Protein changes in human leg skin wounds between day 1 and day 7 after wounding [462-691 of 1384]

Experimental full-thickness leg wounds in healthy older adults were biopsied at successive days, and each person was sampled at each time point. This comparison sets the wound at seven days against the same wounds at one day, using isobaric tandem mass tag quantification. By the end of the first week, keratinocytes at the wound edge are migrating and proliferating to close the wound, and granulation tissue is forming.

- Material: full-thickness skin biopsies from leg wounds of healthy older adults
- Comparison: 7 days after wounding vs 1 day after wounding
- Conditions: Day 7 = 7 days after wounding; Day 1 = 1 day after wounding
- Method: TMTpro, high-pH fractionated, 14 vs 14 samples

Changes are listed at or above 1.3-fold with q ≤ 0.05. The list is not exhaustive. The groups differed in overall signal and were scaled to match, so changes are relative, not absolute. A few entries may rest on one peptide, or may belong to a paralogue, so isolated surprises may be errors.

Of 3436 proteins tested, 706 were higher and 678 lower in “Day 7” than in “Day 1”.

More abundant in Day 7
- MYH16 Putative uncharacterized protein MYH16 [Q9H6N6]; 1.6-fold, 13/14 agree
- LRRC59 Leucine-rich repeat-containing protein 59 [Q96AG4]; 1.6-fold, 13/14 agree
- PGLYRP1 Peptidoglycan recognition protein 1 [O75594]; 1.6-fold, 14/14 agree
- PLEK Pleckstrin [P08567]; 1.6-fold, 13/14 agree
- STOM Stomatin [P27105]; 1.6-fold, 13/14 agree
- DSC2 Desmocollin-2 [Q02487]; 1.6-fold, 14/14 agree
- APOA1 Apolipoprotein A-I [P02647]; 1.6-fold, 13/14 agree
- GCLM Glutamate--cysteine ligase regulatory subunit [P48507]; 1.6-fold, 14/14 agree
- COPZ1 Coatomer subunit zeta-1 [P61923]; 1.6-fold, 13/14 agree
- EIF4A1 Eukaryotic initiation factor 4A-I [P60842]; 1.6-fold, 14/14 agree
- MON2 Protein MON2 homolog [Q7Z3U7]; 1.6-fold, 9/9 agree
- ATP6V0A1 V-type proton ATPase 116 kDa subunit a 1 [Q93050]; 1.6-fold, 14/14 agree
- CAT Catalase [P04040]; 1.6-fold, 14/14 agree
- MYH9 Myosin-9 [P35579]; 1.6-fold, 14/14 agree
- STEAP4 Metalloreductase STEAP4 [Q687X5]; 1.6-fold, 14/14 agree
- MYO1F Unconventional myosin-If [O00160]; 1.6-fold, 14/14 agree
- AGPS Alkyldihydroxyacetonephosphate synthase, peroxisomal [O00116]; 1.6-fold, 9/9 agree
- ANXA8 Annexin A8 [P13928]; 1.6-fold, 8/10 agree
- FAM162A Protein FAM162A [Q96A26]; 1.6-fold, 9/9 agree
- ALOX5 Polyunsaturated fatty acid 5-lipoxygenase [P09917]; 1.6-fold, 9/9 agree
- PRKCD Protein kinase C delta type [Q05655]; 1.6-fold, 9/9 agree
- LAMB1 Laminin subunit beta-1 [P07942]; 1.6-fold, 14/14 agree
- GSTO1 Glutathione S-transferase omega-1 [P78417]; 1.6-fold, 14/14 agree
- F5 Coagulation factor V [P12259]; 1.6-fold, 13/14 agree
- FBXO7 F-box only protein 7 [Q9Y3I1]; 1.6-fold, 9/9 agree
- LSP1 Lymphocyte-specific protein 1 [P33241]; 1.6-fold, 14/14 agree
- ITIH4 Inter-alpha-trypsin inhibitor heavy chain H4 [Q14624]; 1.6-fold, 14/14 agree
- NCBP1 Nuclear cap-binding protein subunit 1 [Q09161]; 1.6-fold, 14/14 agree
- PLG Plasminogen [P00747]; 1.6-fold, 14/14 agree
- GRPEL1 GrpE protein homolog 1, mitochondrial [Q9HAV7]; 1.6-fold, 14/14 agree
- FCN3 Ficolin-3 [O75636]; 1.6-fold, 14/14 agree
- SERPINF2 Alpha-2-antiplasmin [P08697]; 1.6-fold, 14/14 agree
- COX7C Cytochrome c oxidase subunit 7C, mitochondrial [P15954]; 1.6-fold, 14/14 agree
- CLTC Clathrin heavy chain 1 [Q00610]; 1.6-fold, 14/14 agree
- MACF1 Microtubule-actin cross-linking factor 1, isoforms 1/2/3/4/5 [Q9UPN3]; 1.6-fold, 14/14 agree
- TM9SF3 Transmembrane 9 superfamily member 3 [Q9HD45]; 1.6-fold, 10/10 agree
- PTPN6 Tyrosine-protein phosphatase non-receptor type 6 [P29350]; 1.6-fold, 14/14 agree
- GLB1 Beta-galactosidase [P16278]; 1.6-fold, 14/14 agree
- NCF2 Neutrophil cytosol factor 2 [P19878]; 1.6-fold, 14/14 agree
- FERMT3 Fermitin family homolog 3 [Q86UX7]; 1.6-fold, 14/14 agree
- CD14 Monocyte differentiation antigen CD14 [P08571]; 1.6-fold, 13/14 agree
- ETF1 Eukaryotic peptide chain release factor subunit 1 [P62495]; 1.6-fold, 14/14 agree
- OVCA2 Esterase OVCA2 [Q8WZ82]; 1.6-fold, 9/9 agree
- PXDN Peroxidasin homolog [Q92626]; 1.6-fold, 14/14 agree
- PRMT1 Protein arginine N-methyltransferase 1 [Q99873]; 1.6-fold, 14/14 agree
- EIF1 Eukaryotic translation initiation factor 1 [P41567]; 1.6-fold, 9/9 agree
- C4B Complement C4-B [P0C0L5]; 1.6-fold, 14/14 agree
- VTA1 Vacuolar protein sorting-associated protein VTA1 homolog [Q9NP79]; 1.6-fold, 13/14 agree
- STAT1 Signal transducer and activator of transcription 1-alpha/beta [P42224]; 1.6-fold, 13/14 agree
- RPLP0 Large ribosomal subunit protein uL10 [P05388]; 1.6-fold, 13/14 agree
- PARP4 Protein mono-ADP-ribosyltransferase PARP4 [Q9UKK3]; 1.6-fold, 14/14 agree
- PRPS1 Ribose-phosphate pyrophosphokinase 1 [P60891]; 1.6-fold, 14/14 agree
- TUBB6 Tubulin beta-6 chain [Q9BUF5]; 1.6-fold, 14/14 agree
- GNPNAT1 Glucosamine 6-phosphate N-acetyltransferase [Q96EK6]; 1.6-fold, 14/14 agree
- ARPC4 Actin-related protein 2/3 complex subunit 4 [P59998]; 1.6-fold, 14/14 agree
- RAB31 Ras-related protein Rab-31 [Q13636]; 1.6-fold, 9/9 agree
- HSP90AB1 Heat shock protein HSP 90-beta [P08238]; 1.6-fold, 14/14 agree
- COPB1 Coatomer subunit beta [P53618]; 1.6-fold, 14/14 agree
- MTOR Serine/threonine-protein kinase mTOR [P42345]; 1.6-fold, 7/9 agree
- TPBG Trophoblast glycoprotein [Q13641]; 1.6-fold, 14/14 agree
- ARF4 ADP-ribosylation factor 4 [P18085]; 1.6-fold, 14/14 agree
- EEF2 Elongation factor 2 [P13639]; 1.6-fold, 14/14 agree
- SPRR2E Small proline-rich protein 2E [P22531]; 1.6-fold, 13/14 agree
- APOM Apolipoprotein M [O95445]; 1.6-fold, 14/14 agree
- TFRC Transferrin receptor protein 1 [P02786]; 1.6-fold, 14/14 agree
- PIBF1 Progesterone-induced-blocking factor 1 [Q8WXW3]; 1.6-fold, 8/9 agree
- ADSL Adenylosuccinate lyase [P30566]; 1.6-fold, 13/14 agree
- EEF1G Elongation factor 1-gamma [P26641]; 1.6-fold, 13/14 agree
- EIF4G2 Eukaryotic translation initiation factor 4 gamma 2 [P78344]; 1.6-fold, 13/14 agree
- TMED9 Transmembrane emp24 domain-containing protein 9 [Q9BVK6]; 1.6-fold, 14/14 agree
- PTGIS Prostacyclin synthase [Q16647]; 1.6-fold, 14/14 agree
- RPS9 Small ribosomal subunit protein uS4 [P46781]; 1.6-fold, 13/14 agree
- DDI2 Protein DDI1 homolog 2 [Q5TDH0]; 1.6-fold, 14/14 agree
- NT5C2 Cytosolic purine 5'-nucleotidase [P49902]; 1.6-fold, 13/14 agree
- TRAPPC3 Trafficking protein particle complex subunit 3 [O43617]; 1.6-fold, 13/14 agree
- VWF von Willebrand factor [P04275]; 1.6-fold, 14/14 agree
- UGGT1 UDP-glucose:glycoprotein glucosyltransferase 1 [Q9NYU2]; 1.5-fold, 14/14 agree
- LAMTOR2 Ragulator complex protein LAMTOR2 [Q9Y2Q5]; 1.5-fold, 14/14 agree
- COPG1 Coatomer subunit gamma-1 [Q9Y678]; 1.5-fold, 14/14 agree
- LRRC32 Transforming growth factor beta activator LRRC32 [Q14392]; 1.5-fold, 9/9 agree
- NUP155 Nuclear pore complex protein Nup155 [O75694]; 1.5-fold, 14/14 agree
- MARK2 Serine/threonine-protein kinase MARK2 [Q7KZI7]; 1.5-fold, 10/10 agree
- APOL1 Apolipoprotein L1 [O14791]; 1.5-fold, 12/14 agree
- STK4 Serine/threonine-protein kinase 4 [Q13043]; 1.5-fold, 14/14 agree
- BLTP3A Bridge-like lipid transfer protein family member 3A [Q6BDS2]; 1.5-fold, 10/10 agree
- HCFC1 Host cell factor 1 [P51610]; 1.5-fold, 14/14 agree
- FLOT2 Flotillin-2 [Q14254]; 1.5-fold, 13/14 agree
- INTS3 Integrator complex subunit 3 [Q68E01]; 1.5-fold, 9/9 agree
- CRTAC1 Cartilage acidic protein 1 [Q9NQ79]; 1.5-fold, 13/14 agree
- COPB2 Coatomer subunit beta' [P35606]; 1.5-fold, 14/14 agree
- C1QA Complement C1q subcomponent subunit A [P02745]; 1.5-fold, 10/14 agree
- VPS36 Vacuolar protein-sorting-associated protein 36 [Q86VN1]; 1.5-fold, 8/9 agree
- CKAP4 Cytoskeleton-associated protein 4 [Q07065]; 1.5-fold, 14/14 agree
- RAI14 Ankycorbin [Q9P0K7]; 1.5-fold, 13/14 agree
- LRRC15 Leucine-rich repeat-containing protein 15 [Q8TF66]; 1.5-fold, 7/9 agree
- ATAD3B ATPase family AAA domain-containing protein 3B [Q5T9A4]; 1.5-fold, 9/9 agree
- TPMT Thiopurine S-methyltransferase [P51580]; 1.5-fold, 9/9 agree
- RPS15A Small ribosomal subunit protein uS8 [P62244]; 1.5-fold, 14/14 agree
- S100A11 Protein S100-A11 [P31949]; 1.5-fold, 14/14 agree
- HMGB3 High mobility group protein B3 [O15347]; 1.5-fold, 14/14 agree
- ENO1 Alpha-enolase [P06733]; 1.5-fold, 14/14 agree
- MCM4 DNA replication licensing factor MCM4 [P33991]; 1.5-fold, 14/14 agree
- POR NADPH--cytochrome P450 reductase [P16435]; 1.5-fold, 14/14 agree
- SRP68 Signal recognition particle subunit SRP68 [Q9UHB9]; 1.5-fold, 13/14 agree
- APOF Apolipoprotein F [Q13790]; 1.5-fold, 8/9 agree
- FCN1 Ficolin-1 [O00602]; 1.5-fold, 13/14 agree
- MRPL49 Large ribosomal subunit protein mL49 [Q13405]; 1.5-fold, 14/14 agree
- HDDC2 5'-deoxynucleotidase HDDC2 [Q7Z4H3]; 1.5-fold, 9/10 agree
- LDHB L-lactate dehydrogenase B chain [P07195]; 1.5-fold, 12/14 agree
- SERPINA10 Protein Z-dependent protease inhibitor [Q9UK55]; 1.5-fold, 14/14 agree
- HBZ Hemoglobin subunit zeta [P02008]; 1.5-fold, 13/14 agree
- GAPVD1 GTPase-activating protein and VPS9 domain-containing protein 1 [Q14C86]; 1.5-fold, 11/14 agree
- EIF3M Eukaryotic translation initiation factor 3 subunit M [Q7L2H7]; 1.5-fold, 13/14 agree
- ALAD Delta-aminolevulinic acid dehydratase [P13716]; 1.5-fold, 14/14 agree
- ANKRD61 Ankyrin repeat domain-containing protein 61 [A6NGH8]; 1.5-fold, 13/14 agree

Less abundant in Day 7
- PTPRS Receptor-type tyrosine-protein phosphatase S [Q13332]; 1.8-fold, 9/9 agree
- CTBS Di-N-acetylchitobiase [Q01459]; 1.8-fold, 14/14 agree
- FBN1 Fibrillin-1 [P35555]; 1.8-fold, 14/14 agree
- MRTFB Myocardin-related transcription factor B [Q9ULH7]; 1.8-fold, 10/10 agree
- QDPR Dihydropteridine reductase [P09417]; 1.8-fold, 13/14 agree
- DTD1 D-aminoacyl-tRNA deacylase 1 [Q8TEA8]; 1.8-fold, 9/9 agree
- METAP2 Methionine aminopeptidase 2 [P50579]; 1.8-fold, 13/14 agree
- HMGN2 Non-histone chromosomal protein HMG-17 [P05204]; 1.8-fold, 14/14 agree
- NHP2 H/ACA ribonucleoprotein complex subunit 2 [Q9NX24]; 1.8-fold, 14/14 agree
- PDLIM2 PDZ and LIM domain protein 2 [Q96JY6]; 1.8-fold, 13/14 agree
- KGD4 Alpha-ketoglutarate dehydrogenase component 4 [P82909]; 1.8-fold, 14/14 agree
- ATP5MC1 ATP synthase F(0) complex subunit C1, mitochondrial [P05496]; 1.8-fold, 14/14 agree
- ZC3H14 Zinc finger CCCH domain-containing protein 14 [Q6PJT7]; 1.8-fold, 9/9 agree
- TPD52 Tumor protein D52 [P55327]; 1.8-fold, 14/14 agree
- AKR1C1 Aldo-keto reductase family 1 member C1 [Q04828]; 1.8-fold, 14/14 agree
- SLPI Antileukoproteinase [P03973]; 1.8-fold, 10/10 agree
- PALMD Palmdelphin [Q9NP74]; 1.8-fold, 14/14 agree
- ADD3 Gamma-adducin [Q9UEY8]; 1.8-fold, 14/14 agree
- SGCE Epsilon-sarcoglycan [O43556]; 1.8-fold, 10/10 agree
- TCEA1 Transcription elongation factor A protein 1 [P23193]; 1.8-fold, 14/14 agree
- S100A10 Protein S100-A10 [P60903]; 1.8-fold, 14/14 agree
- SDF4 45 kDa calcium-binding protein [Q9BRK5]; 1.7-fold, 13/14 agree
- GAR1 H/ACA ribonucleoprotein complex subunit 1 [Q9NY12]; 1.7-fold, 14/14 agree
- LIMS2 LIM and senescent cell antigen-like-containing domain protein 2 [Q7Z4I7]; 1.7-fold, 14/14 agree
- SMAP Small acidic protein [O00193]; 1.7-fold, 14/14 agree
- TMEM119 Transmembrane protein 119 [Q4V9L6]; 1.7-fold, 9/9 agree
- PRPH Peripherin [P41219]; 1.7-fold, 9/9 agree
- CDH1 Cadherin-1 [P12830]; 1.7-fold, 14/14 agree
- GOT2 Aspartate aminotransferase, mitochondrial [P00505]; 1.7-fold, 14/14 agree
- BDH2 Dehydrogenase/reductase SDR family member 6 [Q9BUT1]; 1.7-fold, 14/14 agree
- CTSV Cathepsin L2 [O60911]; 1.7-fold, 10/10 agree
- SFRP1 Secreted frizzled-related protein 1 [Q8N474]; 1.7-fold, 14/14 agree
- ADH1B All-trans-retinol dehydrogenase [NAD(+)] ADH1B [P00325]; 1.7-fold, 14/14 agree
- CRYAB Alpha-crystallin B chain [P02511]; 1.7-fold, 14/14 agree
- AHNAK Neuroblast differentiation-associated protein AHNAK [Q09666]; 1.7-fold, 14/14 agree
- MAP4 Microtubule-associated protein 4 [P27816]; 1.7-fold, 14/14 agree
- TPI1 Triosephosphate isomerase [P60174]; 1.7-fold, 14/14 agree
- ZC3H18 Zinc finger CCCH domain-containing protein 18 [Q86VM9]; 1.7-fold, 14/14 agree
- MIEN1 Migration and invasion enhancer 1 [Q9BRT3]; 1.7-fold, 14/14 agree
- HSPB7 Heat shock protein beta-7 [Q9UBY9]; 1.7-fold, 9/10 agree
- PPP1R12C Protein phosphatase 1 regulatory subunit 12C [Q9BZL4]; 1.7-fold, 9/9 agree
- PEA15 Astrocytic phosphoprotein PEA-15 [Q15121]; 1.7-fold, 14/14 agree
- IAH1 Isoamyl acetate-hydrolyzing esterase 1 homolog [Q2TAA2]; 1.7-fold, 13/14 agree
- PPP1R2 Protein phosphatase inhibitor 2 [P41236]; 1.7-fold, 13/14 agree
- FBLN5 Fibulin-5 [Q9UBX5]; 1.7-fold, 14/14 agree
- CNBP CCHC-type zinc finger nucleic acid binding protein [P62633]; 1.7-fold, 13/14 agree
- PACSIN2 Protein kinase C and casein kinase substrate in neurons protein 2 [Q9UNF0]; 1.7-fold, 14/14 agree
- ISYNA1 Inositol-3-phosphate synthase 1 [Q9NPH2]; 1.7-fold, 13/14 agree
- HSPA1B Heat shock 70 kDa protein 1B [P0DMV9]; 1.7-fold, 14/14 agree
- LORICRIN Loricrin [P23490]; 1.7-fold, 14/14 agree
- GSTM3 Glutathione S-transferase Mu 3 [P21266]; 1.7-fold, 14/14 agree
- SF3A2 Splicing factor 3A subunit 2 [Q15428]; 1.7-fold, 11/14 agree
- TGFB1I1 Transforming growth factor beta-1-induced transcript 1 protein [O43294]; 1.7-fold, 13/14 agree
- CDSN Corneodesmosin [Q15517]; 1.7-fold, 14/14 agree
- MFAP4 Microfibril-associated glycoprotein 4 [P55083]; 1.7-fold, 13/14 agree
- SBSN Suprabasin [Q6UWP8]; 1.7-fold, 13/14 agree
- HSPE1 10 kDa heat shock protein, mitochondrial [P61604]; 1.7-fold, 14/14 agree
- TMEM109 Voltage-gated monoatomic cation channel TMEM109 [Q9BVC6]; 1.7-fold, 14/14 agree
- SH3BGRL Adapter SH3BGRL [O75368]; 1.7-fold, 14/14 agree
- CASP14 Caspase-14 [P31944]; 1.7-fold, 13/14 agree
- SBDS Ribosome maturation protein SBDS [Q9Y3A5]; 1.7-fold, 14/14 agree
- CHMP1A Charged multivesicular body protein 1a [Q9HD42]; 1.7-fold, 14/14 agree
- CPPED1 Serine/threonine-protein phosphatase CPPED1 [Q9BRF8]; 1.7-fold, 14/14 agree
- CLTB Clathrin light chain B [P09497]; 1.7-fold, 14/14 agree
- L1CAM Neural cell adhesion molecule L1 [P32004]; 1.7-fold, 8/10 agree
- NEBL Nebulette [O76041]; 1.7-fold, 13/14 agree
- COA6 Cytochrome c oxidase assembly factor 6 homolog [Q5JTJ3]; 1.7-fold, 12/14 agree
- LZIC Protein LZIC [Q8WZA0]; 1.7-fold, 9/9 agree
- PDLIM5 PDZ and LIM domain protein 5 [Q96HC4]; 1.7-fold, 14/14 agree
- NME3 Nucleoside diphosphate kinase 3 [Q13232]; 1.7-fold, 8/9 agree
- H2BC18 Histone H2B type 2-F [Q5QNW6]; 1.7-fold, 12/14 agree
- SLC12A2 Solute carrier family 12 member 2 [P55011]; 1.7-fold, 14/14 agree
- CCDC43 Coiled-coil domain-containing protein 43 [Q96MW1]; 1.7-fold, 9/9 agree
- PPP1R14A Protein phosphatase 1 regulatory subunit 14A [Q96A00]; 1.7-fold, 14/14 agree
- BIN1 Myc box-dependent-interacting protein 1 [O00499]; 1.7-fold, 14/14 agree
- CTHRC1 Collagen triple helix repeat-containing protein 1 [Q96CG8]; 1.7-fold, 13/14 agree
- HSPB6 Heat shock protein beta-6 [O14558]; 1.7-fold, 13/14 agree
- PCDH1 Protocadherin-1 [Q08174]; 1.6-fold, 9/9 agree
- ASS1 Argininosuccinate synthase [P00966]; 1.6-fold, 14/14 agree
- ATP5F1D ATP synthase F(1) complex subunit delta, mitochondrial [P30049]; 1.6-fold, 14/14 agree
- NBN Nibrin [O60934]; 1.6-fold, 9/9 agree
- NFIC Nuclear factor 1 C-type [P08651]; 1.6-fold, 13/14 agree
- CHI3L2 Chitinase-3-like protein 2 [Q15782]; 1.6-fold, 9/9 agree
- PEPD Xaa-Pro dipeptidase [P12955]; 1.6-fold, 14/14 agree
- RCN1 Reticulocalbin-1 [Q15293]; 1.6-fold, 14/14 agree
- SBSPON Somatomedin-B and thrombospondin type-1 domain-containing protein [Q8IVN8]; 1.6-fold, 10/10 agree
- EPN2 Epsin-2 [O95208]; 1.6-fold, 12/14 agree
- SUMO4 Small ubiquitin-related modifier 4 [Q6EEV6]; 1.6-fold, 14/14 agree
- CBR3 Carbonyl reductase [NADPH] 3 [O75828]; 1.6-fold, 14/14 agree
- H3-3A Histone H3.3 [P84243]; 1.6-fold, 14/14 agree
- TAX1BP3 Tax1-binding protein 3 [O14907]; 1.6-fold, 14/14 agree
- CD9 CD9 antigen [P21926]; 1.6-fold, 14/14 agree
- AEBP1 Adipocyte enhancer-binding protein 1 [Q8IUX7]; 1.6-fold, 14/14 agree
- PDLIM7 PDZ and LIM domain protein 7 [Q9NR12]; 1.6-fold, 13/14 agree
- TES Testin [Q9UGI8]; 1.6-fold, 14/14 agree
- TNS1 Tensin-1 [Q9HBL0]; 1.6-fold, 14/14 agree
- CBX5 Chromobox protein homolog 5 [P45973]; 1.6-fold, 14/14 agree
- MX2 Interferon-induced GTP-binding protein Mx2 [P20592]; 1.6-fold, 10/10 agree
- SPEF2 Sperm flagellar protein 2 [Q9C093]; 1.6-fold, 10/10 agree
- CRK Adapter molecule crk [P46108]; 1.6-fold, 14/14 agree
- DCLK1 Serine/threonine-protein kinase DCLK1 [O15075]; 1.6-fold, 12/14 agree
- CLIC2 Chloride intracellular channel protein 2 [O15247]; 1.6-fold, 14/14 agree
- ARL3 ADP-ribosylation factor-like protein 3 [P36405]; 1.6-fold, 14/14 agree
- COA4 Cytochrome c oxidase assembly factor 4 homolog, mitochondrial [Q9NYJ1]; 1.6-fold, 9/9 agree
- MTDH Protein LYRIC [Q86UE4]; 1.6-fold, 12/14 agree
- PHF5A PHD finger-like domain-containing protein 5A [Q7RTV0]; 1.6-fold, 13/14 agree
- PTER N-acetyltaurine hydrolase [Q96BW5]; 1.6-fold, 14/14 agree
- COL14A1 Collagen alpha-1(XIV) chain [Q05707]; 1.6-fold, 13/14 agree
- POLR2I DNA-directed RNA polymerase II subunit RPB9 [P36954]; 1.6-fold, 14/14 agree
- DPYSL3 Dihydropyrimidinase-related protein 3 [Q14195]; 1.6-fold, 14/14 agree
- PURA Transcriptional activator protein Pur-alpha [Q00577]; 1.6-fold, 14/14 agree
- MAP1B Microtubule-associated protein 1B [P46821]; 1.6-fold, 14/14 agree
- GNAI1 Guanine nucleotide-binding protein G(i) subunit alpha-1 [P63096]; 1.6-fold, 9/9 agree
- CNPY2 Protein canopy homolog 2 [Q9Y2B0]; 1.6-fold, 14/14 agree
- PPP1R12A Protein phosphatase 1 regulatory subunit 12A [O14974]; 1.6-fold, 14/14 agree